galU UTP--glucose-1-phosphate uridylyltransferase, Pseudomonas aeruginosa

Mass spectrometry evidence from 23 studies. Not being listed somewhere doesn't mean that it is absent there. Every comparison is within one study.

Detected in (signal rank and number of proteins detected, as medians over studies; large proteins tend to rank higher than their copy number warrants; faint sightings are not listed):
- cultured cells (Pseudomonas aeruginosa with Pseudomonas phage WCHPA-P1); rank 380 of 3400 (1 study)
- cultured cells; rank 420 of 2700 (16 studies, middle half 330 to 510)
- intracellular in epithelial cells (Pseudomonas aeruginosa with Homo sapiens); rank 640 of 4200 (1 study)
- cultured cells (Pseudomonas aeruginosa with Pseudomonas phage phiKZ); rank 580 of 3000 (2 studies, 540 to 630)

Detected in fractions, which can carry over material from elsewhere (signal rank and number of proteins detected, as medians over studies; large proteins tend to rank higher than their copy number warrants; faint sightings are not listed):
- cultured cells, extracellular vesicles; rank 240 of 1800 (1 study)
- cultured cells, soluble fraction; rank 380 of 2200 (1 study)
- cultured cells, cell surface; rank 280 of 930 (1 study)
- cultured cells, membranes; rank 610 of 3600 (1 study)

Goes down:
- nutrient-replete growth vs 48 h nitrogen starvation [Pseudomonas aeruginosa UCBPP-PA14 cells in MOPS minimal medium]: 1.6x (n=4)

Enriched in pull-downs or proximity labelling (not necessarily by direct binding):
- heme probe IW28 vs DMSO [probe-labelled, biotin-enriched proteins from Pseudomonas aeruginosa PAO1 cells]: 2.3x (n=4)